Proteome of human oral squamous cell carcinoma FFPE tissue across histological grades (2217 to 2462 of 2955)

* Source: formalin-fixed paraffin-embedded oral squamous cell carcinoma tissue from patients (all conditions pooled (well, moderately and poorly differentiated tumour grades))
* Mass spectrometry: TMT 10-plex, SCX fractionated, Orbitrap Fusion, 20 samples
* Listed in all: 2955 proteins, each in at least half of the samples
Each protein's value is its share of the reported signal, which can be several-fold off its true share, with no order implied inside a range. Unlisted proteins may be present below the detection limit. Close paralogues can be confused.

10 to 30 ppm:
* 1012282653 (NP_001308658.1#EXOC6B#23233#exocyst complex component 6B isoform 1)
* 1018443291 (NP_001309933.1#PCBD1#5092#pterin-4-alpha-carbinolamine dehydratase isoform 2)
* 10190746 (NP_065956.1#RDH14#57665#retinol dehydrogenase 14)
* 1034559037 (XP_016856920.1#UCHL5#51377#PREDICTED: ubiquitin carboxyl-terminal hydrolase isozyme L5 isoform X7)
* 1034568335 (XP_016871767.1#NFKB2#4791#PREDICTED: nuclear factor NF-kappa-B p100 subunit isoform X1)
* 1034568785 (XP_011517854.2#KIAA1217#56243#PREDICTED: sickle tail protein homolog isoform X1)
* 1034593885 (XP_016878507.1#ACSF3#197322#PREDICTED: acyl-CoA synthetase family member 3, mitochondrial isoform X1)
* 1034595233 (XP_016878922.1#THUMPD1#55623#PREDICTED: THUMP domain-containing protein 1 isoform X1)
* 1034608628 (XP_016882516.1#WDR18#57418#PREDICTED: WD repeat-containing protein 18 isoform X1)
* 1034610005 (XP_016882943.1#DPP9#91039#PREDICTED: dipeptidyl peptidase 9 isoform X1)
* 1034612408 (XP_016859073.1#ACSL3#2181#PREDICTED: long-chain-fatty-acid--CoA ligase 3 isoform X1)
* 1034614711 (XP_016859844.1#PPIL3#53938#PREDICTED: peptidyl-prolyl cis-trans isomerase-like 3 isoform X2)
* 1034644575 (XP_016864840.1#SH3PXD2B#285590#PREDICTED: SH3 and PX domain-containing protein 2B isoform X1)
* 1034651469 (XP_016866730.1#TPMT#7172#PREDICTED: thiopurine S-methyltransferase isoform X1)
* 1034651596 (XP_016866770.1#BAG6#7917#PREDICTED: large proline-rich protein BAG6 isoform X1)
* 1034657620 (XP_016868352.1#SEPT7#989#PREDICTED: septin-7 isoform X8)
* 1034662311 (XP_016869602.1#KIAA0196#9897#PREDICTED: WASH complex subunit strumpellin isoform X1)
* 1034663621 (XP_016869711.1#SLC27A4#10999#PREDICTED: long-chain fatty acid transport protein 4 isoform X1)
* 1034674449 (XP_016885053.1#NSDHL#50814#PREDICTED: sterol-4-alpha-carboxylate 3-dehydrogenase, decarboxylating isoform X1)
* 103471987 (NP_057132.2#ISOC1#51015#isochorismatase domain-containing protein 1)
* 10835057 (NP_003482.1#NAA10#8260#N-alpha-acetyltransferase 10 isoform 1)
* 10835121 (NP_000289.1#PKLR#5313#pyruvate kinase PKLR isoform 1)
* 10863889 (NP_005137.1#SART1#9092#U4/U6.U5 tri-snRNP-associated protein 1)
* 10864017 (NP_067027.1#ENOPH1#58478#enolase-phosphatase E1 isoform 1)
* 110624774 (NP_006030.2#MRC2#9902#C-type mannose receptor 2 precursor)
* 11321634 (NP_036252.1#CD2AP#23607#CD2-associated protein)
* 115298668 (NP_004805.2#SNRNP40#9410#U5 small nuclear ribonucleoprotein 40 kDa protein)
* 11545863 (NP_071415.1#MCCC2#64087#methylcrotonoyl-CoA carboxylase beta chain, mitochondrial)
* 11545918 (NP_071447.1#TINAGL1#64129#tubulointerstitial nephritis antigen-like isoform 1 precursor)
* 116534898 (NP_001934.2#DSG2#1829#desmoglein-2 preproprotein)
* 117938316 (NP_006065.2#TRIM22#10346#E3 ubiquitin-protein ligase TRIM22 isoform 1)
* 119360348 (NP_000138.2#FUCA1#2517#tissue alpha-L-fucosidase precursor)
* 122937211 (NP_001073867.1#KIAA0368#23392#proteasome-associated protein ECM29 homolog)
* 123173757 (NP_597709.2#RAVER1#125950#ribonucleoprotein PTB-binding 1)
* 13375618 (NP_055577.1#DHCR24#1718#delta(24)-sterol reductase precursor)
* 13375746 (NP_078849.1#ARMT1#79624#protein-glutamate O-methyltransferase isoform a)
* 13376212 (NP_079094.1#UBA5#79876#ubiquitin-like modifier-activating enzyme 5 isoform 1)
* 13449277 (NP_085125.1#CYP2S1#29785#cytochrome P450 2S1 precursor)
* 13540531 (NP_110395.1#ILKAP#80895#integrin-linked kinase-associated serine/threonine phosphatase 2C)
* 13699859 (NP_000952.1#PTGIS#5740#prostacyclin synthase precursor)
* 14141161 (NP_004492.2#HNRNPU#3192#heterogeneous nuclear ribonucleoprotein U isoform b)
* 14161692 (NP_115706.1#CAPNS2#84290#calpain small subunit 2)
* 145580575 (NP_073713.2#CTBP2#1488#C-terminal-binding protein 2 isoform 2)
* 146134388 (NP_062535.2#YLPM1#56252#YLP motif-containing protein 1)
* 150010552 (NP_056073.1#FKBP15#23307#FK506-binding protein 15)
* 15011916 (NP_127460.1#GAR1#54433#H/ACA ribonucleoprotein complex subunit 1)
* 153791384 (NP_001093115.1#RPL22L1#200916#60S ribosomal protein L22-like 1 isoform 1)
* 155030240 (NP_886552.2#TRNT1#51095#CCA tRNA nucleotidyltransferase 1, mitochondrial isoform 1)
* 156616273 (NP_002655.2#PLEK#5341#pleckstrin)
* 166795268 (NP_057110.3#RDH11#51109#retinol dehydrogenase 11 isoform 1 precursor)
* 166795297 (NP_057225.2#DYNC1LI1#51143#cytoplasmic dynein 1 light intermediate chain 1)
* 167466207 (NP_002153.2#ICAM3#3385#intercellular adhesion molecule 3 isoform 1 precursor)
* 169404009 (NP_003135.2#SSR1#6745#translocon-associated protein subunit alpha isoform 1 precursor)
* 170932494 (NP_003560.2#STX7#8417#syntaxin-7)
* 18490987 (NP_057267.2#MRTO4#51154#mRNA turnover protein 4 homolog)
* 188035908 (NP_001120793.1#CBX5#23468#chromobox protein homolog 5)
* 189409122 (NP_690005.2#ASPRV1#151516#retroviral-like aspartic protease 1)
* 194018553 (NP_001123484.1#SLC9A3R2#9351#Na(+)/H(+) exchange regulatory cofactor NHE-RF2 isoform a)
* 194272148 (NP_001123543.1#EPN1#29924#epsin-1 isoform a)
* 19923260 (NP_004569.2#RAB4A#5867#ras-related protein Rab-4A isoform 1)
* 19923387 (NP_031388.2#NCBP2#22916#nuclear cap-binding protein subunit 2 isoform 1)
* 19923403 (NP_055100.2#EXOSC2#23404#exosome complex component RRP4 isoform 1)
* 19923830 (NP_065385.2#PBXIP1#57326#pre-B-cell leukemia transcription factor-interacting protein 1 isoform 1)
* 20270355 (NP_620156.1#GALM#130589#aldose 1-epimerase)
* 21327667 (NP_056016.1#BOP1#23246#ribosome biogenesis protein BOP1)
* 213417820 (NP_002901.2#RENBP#5973#N-acylglucosamine 2-epimerase)
* 21700763 (NP_653171.1#HN1L#90861#hematological and neurological expressed 1-like protein)
* 217035105 (NP_060668.2#DNAJC11#55735#dnaJ homolog subfamily C member 11)
* 217272849 (NP_001136067.1#P4HA1#5033#prolyl 4-hydroxylase subunit alpha-1 isoform 2 precursor)
* 224586884 (NP_001138898.1#YBX3#8531#Y-box-binding protein 3 isoform b)
* 226059159 (NP_001139580.1#PTGR1#22949#prostaglandin reductase 1 isoform 1)
* 226423947 (NP_001139748.1#NCEH1#57552#neutral cholesterol ester hydrolase 1 isoform a)
* 226491502 (NP_078954.4#NARS2#79731#probable asparagine--tRNA ligase, mitochondrial isoform 1 precursor)
* 23200008 (NP_683710.1#ABHD11#83451#protein ABHD11 isoform 1)
* 238231392 (NP_982272.2#DOCK8#81704#dedicator of cytokinesis protein 8 isoform 1)
* 23943872 (NP_073570.1#SMAP2#64744#stromal membrane-associated protein 2 isoform 1)
* 24308073 (NP_056281.1#PTPN23#25930#tyrosine-protein phosphatase non-receptor type 23 isoform 1)
* 24430132 (NP_036610.2#WBP2#23558#WW domain-binding protein 2)
* 25777721 (NP_733936.1#ALDH5A1#7915#succinate-semialdehyde dehydrogenase, mitochondrial isoform 1 precursor)
* 25777724 (NP_003879.2#ALDH1A2#8854#retinal dehydrogenase 2 isoform 1)
* 259013556 (NP_004851.2#FXR2#9513#fragile X mental retardation syndrome-related protein 2)
* 26638659 (NP_003767.2#MRPL40#64976#39S ribosomal protein L40, mitochondrial isoform 1)
* 27477134 (NP_079199.2#NUP210#23225#nuclear pore membrane glycoprotein 210 precursor)
* 27734984 (NP_057484.3#HYPK#25764#huntingtin-interacting protein K isoform 1)
* 27886568 (NP_071451.2#IFIH1#64135#interferon-induced helicase C domain-containing protein 1)
* 27894317 (NP_776213.1#IL1RN#3557#interleukin-1 receptor antagonist protein isoform 2)
* 28302131 (NP_000550.2#HBG1#3047#hemoglobin subunit gamma-1)
* 285026434 (NP_689608.2#NUDT16#131870#U8 snoRNA-decapping enzyme isoform 2)
* 28827795 (NP_789782.1#CHMP4B#128866#charged multivesicular body protein 4b)
* 288541299 (NP_612398.2#FAM114A1#92689#protein NOXP20)
* 288557345 (NP_001165694.1#MOB2#81532#MOB kinase activator 2 isoform 1)
* 291219927 (NP_001167459.1#RABL6#55684#rab-like protein 6 isoform 3)
* 294997294 (NP_001171108.1#DAG1#1605#dystroglycan preproprotein)
* 29568111 (NP_006088.2#MYL9#10398#myosin regulatory light polypeptide 9 isoform a)
* 30102928 (NP_054808.1#NUP58#9818#nucleoporin p58/p45 isoform a)
* 31044432 (NP_851853.1#LEMD2#221496#LEM domain-containing protein 2 isoform 1)
* 311771772 (NP_067643.3#PDLIM2#64236#PDZ and LIM domain protein 2 isoform 2)
* 312147344 (NP_001185883.1#RNF103-CHMP3#100526767#RNF103-CHMP3 protein)
* 315075331 (NP_001186673.1#SAA2-SAA4#100528017#SAA2-SAA2 protein precursor)
* 315434255 (NP_001186793.1#BCL2L2-PABPN1#100529063#BCL2L2-PABPN1 protein)
* 322302700 (NP_001189787.1#ECM1#1893#extracellular matrix protein 1 isoform 3 precursor)
* 325120986 (NP_001191397.1#RBM10#8241#RNA-binding protein 10 isoform 5)
* 33356170 (NP_004136.2#MYO9B#4650#unconventional myosin-IXb isoform 1)
* 33636719 (NP_006342.2#TIMM44#10469#mitochondrial import inner membrane translocase subunit TIM44)
* 33946297 (NP_892021.1#ZNF326#284695#DBIRD complex subunit ZNF326 isoform 1)
* 34452693 (NP_898880.1#VPS28#51160#vacuolar protein sorting-associated protein 28 homolog isoform 2)
* 35493811 (NP_909122.1#RBM39#9584#RNA-binding protein 39 isoform a)
* 355330276 (NP_001239007.1#USP15#9958#ubiquitin carboxyl-terminal hydrolase 15 isoform 1)
* 37594464 (NP_054861.2#NUDT5#11164#ADP-sugar pyrophosphatase isoform 1)
* 37622885 (NP_003860.2#CES2#8824#cocaine esterase isoform 1)
* 376319199 (NP_001243654.1#USP39#10713#U4/U6.U5 tri-snRNP-associated protein 2 isoform 1)
* 38045942 (NP_003959.3#UBA3#9039#NEDD8-activating enzyme E1 catalytic subunit isoform 1)
* 38504669 (NP_942130.1#SERPINB8#5271#serpin B8 isoform a)
* 38570062 (NP_057033.2#GET4#51608#Golgi to ER traffic protein 4 homolog)
* 399124751 (NP_001257636.1#NRM#11270#nurim isoform 2)
* 401461775 (NP_001257823.1#TRAPPC3#27095#trafficking protein particle complex subunit 3 isoform 2)
* 40217843 (NP_000086.2#COMP#1311#cartilage oligomeric matrix protein precursor)
* 40255272 (NP_919269.2#XIRP1#165904#xin actin-binding repeat-containing protein 1 isoform 1)
* 40317628 (NP_003238.2#THBS2#7058#thrombospondin-2 precursor)
* 40789249 (NP_060592.2#DARS2#55157#aspartate--tRNA ligase, mitochondrial)
* 41350216 (NP_061982.3#ALG1#56052#chitobiosyldiphosphodolichol beta-mannosyltransferase)
* 41350333 (NP_005984.3#TBCD#6904#tubulin-specific chaperone D)
* 41393599 (NP_000088.3#CPOX#1371#oxygen-dependent coproporphyrinogen-III oxidase, mitochondrial precursor)
* 42544144 (NP_974197.1#GIPC1#10755#PDZ domain-containing protein GIPC1 isoform 1)
* 42544185 (NP_006490.3#LGALS8#3964#galectin-8 isoform a)
* 4502861 (NP_001275.1#AP3S1#1176#AP-3 complex subunit sigma-1 isoform 1)
* 4502897 (NP_001285.1#CLPTM1#1209#cleft lip and palate transmembrane protein 1 isoform 2)
* 4503765 (NP_002015.1#FMR1#2332#fragile X mental retardation protein 1 isoform ISO1)
* 4503771 (NP_002018.1#FNTA#2339#protein farnesyltransferase/geranylgeranyltransferase type-1 subunit alpha)
* 4504279 (NP_002098.1#H3F3A#3020#histone H3.3)
* 4504747 (NP_002195.1#ITGA3#3675#integrin alpha-3 preproprotein)
* 4505117 (NP_003918.1#MBD2#8932#methyl-CpG-binding domain protein 2 isoform 1)
* 4505719 (NP_003837.1#PEX11B#8799#peroxisomal membrane protein 11B isoform 1)
* 4505895 (NP_002660.1#PLRG1#5356#pleiotropic regulator 1 isoform 1)
* 4505901 (NP_003867.1#TMEM11#8834#transmembrane protein 11, mitochondrial)
* 4506003 (NP_002699.1#PPP1CA#5499#serine/threonine-protein phosphatase PP1-alpha catalytic subunit isoform 1)
* 4506363 (NP_002861.1#RAB13#5872#ras-related protein Rab-13 isoform 1)
* 4507217 (NP_003124.1#SRP9#6726#signal recognition particle 9 kDa protein isoform 2)
* 4507729 (NP_001060.1#TUBB2A#7280#tubulin beta-2A chain isoform 1)
* 4507955 (NP_003394.1#YY1#7528#transcriptional repressor protein YY1)
* 4557287 (NP_000020.1#AGT#183#angiotensinogen preproprotein)
* 4557471 (NP_001274.1#AP1S1#1174#AP-1 complex subunit sigma-1A)
* 4557587 (NP_000128.1#FAH#2184#fumarylacetoacetase)
* 47519798 (NP_000622.2#NCF4#4689#neutrophil cytosol factor 4 isoform 1)
* 4757876 (NP_004326.1#BST2#684#bone marrow stromal antigen 2 precursor)
* 4758384 (NP_004108.1#FKBP5#2289#peptidyl-prolyl cis-trans isomerase FKBP5 isoform 1)
* 4758668 (NP_004854.1#SPTLC2#9517#serine palmitoyltransferase 2)
* 4758774 (NP_004539.1#NDUFB10#4716#NADH dehydrogenase [ubiquinone] 1 beta subcomplex subunit 10)
* 4759188 (NP_004844.1#STX8#9482#syntaxin-8)
* 4826932 (NP_005029.1#PPID#5481#peptidyl-prolyl cis-trans isomerase D)
* 4826964 (NP_005044.1#RAD23A#5886#UV excision repair protein RAD23 homolog A isoform 1)
* 5032093 (NP_005619.1#SLC1A5#6510#neutral amino acid transporter B(0) isoform 1)
* 51479145 (NP_006412.2#ARFGEF1#10565#brefeldin A-inhibited guanine nucleotide-exchange protein 1)
* 5174409 (NP_006101.1#CD2BP2#10421#CD2 antigen cytoplasmic tail-binding protein 2)
* 5174419 (NP_006003.1#CLPP#8192#ATP-dependent Clp protease proteolytic subunit, mitochondrial precursor)
* 5174731 (NP_005990.1#TSNAX#7257#translin-associated protein X)
* 52630440 (NP_036313.3#FKBP8#23770#peptidyl-prolyl cis-trans isomerase FKBP8 isoform 1)
* 530365425 (XP_005245566.1#SNX27#81609#PREDICTED: sorting nexin-27 isoform X1)
* 530367729 (XP_005264438.1#TMEM214#54867#PREDICTED: transmembrane protein 214 isoform X1)
* 530371167 (XP_005247012.1#TRIP12#9320#PREDICTED: E3 ubiquitin-protein ligase TRIP12 isoform X1)
* 530377465 (XP_005262942.1#ELMOD2#255520#PREDICTED: ELMO domain-containing protein 2 isoform X1)
* 530381015 (XP_005265952.1#HNRNPH1#3187#PREDICTED: heterogeneous nuclear ribonucleoprotein H isoform X1)
* 530398042 (XP_005271584.1#THYN1#29087#PREDICTED: thymocyte nuclear protein 1 isoform X1)
* 530400236 (XP_005268923.1#KRT86#3892#PREDICTED: keratin, type II cuticular Hb6 isoform X1)
* 530402968 (XP_005267329.1#EXOC5#10640#PREDICTED: exocyst complex component 5 isoform X1)
* 530405650 (XP_005254344.1#TMEM87A#25963#PREDICTED: transmembrane protein 87A isoform X1)
* 530414456 (XP_005259774.1#ILVBL#10994#PREDICTED: acetolactate synthase-like protein isoform X1)
* 530423013 (XP_005274840.1#ASMTL#8623#PREDICTED: N-acetylserotonin O-methyltransferase-like protein isoform X1)
* 530424091 (XP_005256095.1#VAC14#55697#PREDICTED: protein VAC14 homolog isoform X1)
* 530425626 (XP_005260726.1#SIRPA#140885#PREDICTED: tyrosine-protein phosphatase non-receptor type substrate 1 isoform X1)
* 5453541 (NP_006399.1#AGR2#10551#anterior gradient protein 2 homolog precursor)
* 5453593 (NP_006357.1#CAP2#10486#adenylyl cyclase-associated protein 2)
* 5453682 (NP_006451.1#HEXIM1#10614#protein HEXIM1)
* 5453914 (NP_006218.1#PLTP#5360#phospholipid transfer protein isoform a precursor)
* 5454002 (NP_006434.1#DNPH1#10591#2'-deoxynucleoside 5'-phosphate N-hydrolase 1 isoform 1)
* 5454028 (NP_006261.1#RRAS#6237#ras-related protein R-Ras)
* 54607045 (NP_001005741.1#GBA#2629#glucosylceramidase isoform 1 precursor)
* 54873624 (NP_114414.2#EIF2A#83939#eukaryotic translation initiation factor 2A isoform 1)
* 55770836 (NP_057086.2#SCCPDH#51097#saccharopine dehydrogenase-like oxidoreductase)
* 56549131 (NP_001008528.1#MXRA7#439921#matrix-remodeling-associated protein 7 isoform 1 precursor)
* 56605994 (NP_001008389.1#CISD2#493856#CDGSH iron-sulfur domain-containing protein 2)
* 56676371 (NP_037423.2#CPSF1#29894#cleavage and polyadenylation specificity factor subunit 1)
* 5730075 (NP_006673.1#FGL2#10875#fibroleukin precursor)
* 578803257 (XP_005264696.2#HNRNPLL#92906#PREDICTED: heterogeneous nuclear ribonucleoprotein L-like isoform X1)
* 578817666 (XP_006717252.1#SH3GLB2#56904#PREDICTED: endophilin-B2 isoform X2)
* 578819715 (XP_006718014.1#ANXA8#653145#PREDICTED: annexin A8 isoform X4)
* 578823825 (XP_006719498.1#PAWR#5074#PREDICTED: PRKC apoptosis WT1 regulator protein isoform X1)
* 578824668 (XP_006719799.1#GOLGA3#2802#PREDICTED: golgin subfamily A member 3 isoform X1)
* 578825277 (XP_006720019.1#ARHGEF7#8874#PREDICTED: rho guanine nucleotide exchange factor 7 isoform X1)
* 578833732 (XP_006723003.1#TRIP10#9322#PREDICTED: cdc42-interacting protein 4 isoform X1)
* 5803076 (NP_006798.1#CBX1#10951#chromobox protein homolog 1)
* 5901970 (NP_008826.1#HNMT#3176#histamine N-methyltransferase isoform 1)
* 6005709 (NP_009134.1#PALM2-AKAP2#445815#PALM2-AKAP2 protein isoform 1)
* 6005719 (NP_009107.1#C14orf1#11161#probable ergosterol biosynthetic protein 28)
* 6005842 (NP_009129.1#PROSC#11212#proline synthase co-transcribed bacterial homolog protein)
* 601984497 (NP_001278147.1#ANKRD2#26287#ankyrin repeat domain-containing protein 2 isoform c)
* 62955833 (NP_115717.3#DDI2#84301#protein DDI1 homolog 2)
* 661567300 (NP_001281269.1#ZC3H18#124245#zinc finger CCCH domain-containing protein 18 isoform 1)
* 7019323 (NP_037470.1#ALG5#29880#dolichyl-phosphate beta-glucosyltransferase isoform 1)
* 7019477 (NP_037379.1#HTRA2#27429#serine protease HTRA2, mitochondrial isoform 1 preproprotein)
* 7019545 (NP_037481.1#NENF#29937#neudesin precursor)
* 72534748 (NP_001026897.1#MRI1#84245#methylthioribose-1-phosphate isomerase isoform 1)
* 7305503 (NP_038470.1#STOML2#30968#stomatin-like protein 2, mitochondrial isoform a)
* 74229015 (NP_001027581.1#OAS1#4938#2'-5'-oligoadenylate synthase 1 isoform 3)
* 7657236 (NP_055029.1#IMPA2#3613#inositol monophosphatase 2)
* 7657667 (NP_055050.1#UBL4A#8266#ubiquitin-like protein 4A)
* 7661862 (NP_055449.1#PPM1F#9647#protein phosphatase 1F)
* 7662236 (NP_055594.1#TSC22D2#9819#TSC22 domain family protein 2 isoform 1)
* 767914585 (XP_005264389.2#MSH2#4436#PREDICTED: DNA mismatch repair protein Msh2 isoform X1)
* 767915144 (XP_011531375.1#STRN#6801#PREDICTED: striatin isoform X1)
* 767917250 (XP_011509125.1#RAB3GAP1#22930#PREDICTED: rab3 GTPase-activating protein catalytic subunit isoform X1)
* 767945696 (XP_011513778.1#TNS3#64759#PREDICTED: tensin-3 isoform X2)
* 767953118 (XP_011515392.1#RMDN1#51115#PREDICTED: regulator of microtubule dynamics protein 1 isoform X1)
* 767956697 (XP_011516701.1#FNBP1#23048#PREDICTED: formin-binding protein 1 isoform X1)
* 767960690 (XP_011518045.1#CUL2#8453#PREDICTED: cullin-2 isoform X1)
* 767965289 (XP_011518154.1#CELF1#10658#PREDICTED: CUGBP Elav-like family member 1 isoform X1)
* 767966553 (XP_011518671.1#SLC25A22#79751#PREDICTED: mitochondrial glutamate carrier 1 isoform X1)
* 767970179 (XP_011541136.1#MMP8#4317#PREDICTED: neutrophil collagenase isoform X1)
* 767971427 (XP_011519299.1#WNK1#65125#PREDICTED: serine/threonine-protein kinase WNK1 isoform X1)
* 767974412 (XP_011536709.1#ATP2B1#490#PREDICTED: plasma membrane calcium-transporting ATPase 1 isoform X1)
* 767977296 (XP_011533233.1#PARP4#143#PREDICTED: poly)
* 767985304 (XP_011520324.1#SLTM#79811#PREDICTED: SAFB-like transcription modulator isoform X1)
* 768002764 (XP_011526370.1#PIN1#5300#PREDICTED: peptidyl-prolyl cis-trans isomerase NIMA-interacting 1 isoform X1)
* 768003541 (XP_011526500.1#SMARCA4#6597#PREDICTED: transcription activator BRG1 isoform X1)
* 7706757 (NP_057078.1#ATP6V1D#51382#V-type proton ATPase subunit D)
* 77695912 (NP_001029097.1#TIAL1#7073#nucleolysin TIAR isoform 2)
* 78042577 (NP_060537.3#MAP7D1#55700#MAP7 domain-containing protein 1 isoform 1)
* 807045912 (NP_001293009.1#LMO7#4008#LIM domain only protein 7 isoform 3)
* 82546824 (NP_001032242.1#FOXK1#221937#forkhead box protein K1)
* 8392875 (NP_037374.1#CFAP20#29105#cilia- and flagella-associated protein 20)
* 8922944 (NP_060832.1#LIN7C#55327#protein lin-7 homolog C)
* 8923541 (NP_060357.1#C1orf123#54987#UPF0587 protein C1orf123 isoform 1)
* 89274169 (NP_064709.2#CIAPIN1#57019#anamorsin isoform 1)
* 89363017 (NP_000384.2#COL5A2#1290#collagen alpha-2(V) chain preproprotein)
* 94400932 (NP_003155.2#STX5#6811#syntaxin-5 isoform 1)
* 94536866 (NP_660295.2#ZG16B#124220#zymogen granule protein 16 homolog B precursor)
* 94721336 (NP_079434.3#RUFY1#80230#RUN and FYVE domain-containing protein 1 isoform a)
* 974005396 (NP_001305771.1#CNPY3#10695#protein canopy homolog 3 isoform 3 precursor)

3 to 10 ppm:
* 1034616234 (XP_016860298.1#TNS1#7145#PREDICTED: tensin-1 isoform X12)
* 41281885 (NP_037519.2#UQCR10#29796#cytochrome b-c1 complex subunit 9 isoform a)
* 5031653 (NP_005863.1#BCAS2#10286#pre-mRNA-splicing factor SPF27)
* 530365929 (XP_005273056.1#BPNT1#10380#PREDICTED: 3'(2'),5'-bisphosphate nucleotidase 1 isoform X1)
* 557636673 (NP_001273542.1#MICAL1#64780#protein-methionine sulfoxide oxidase MICAL1 isoform 3)
* 68303542 (NP_001020114.1#ASL#435#argininosuccinate lyase isoform 1)
* 7661730 (NP_054737.1#MRPS28#28957#28S ribosomal protein S28, mitochondrial)
* 951233290 (NP_001303991.1#WDR77#79084#methylosome protein 50 isoform 1)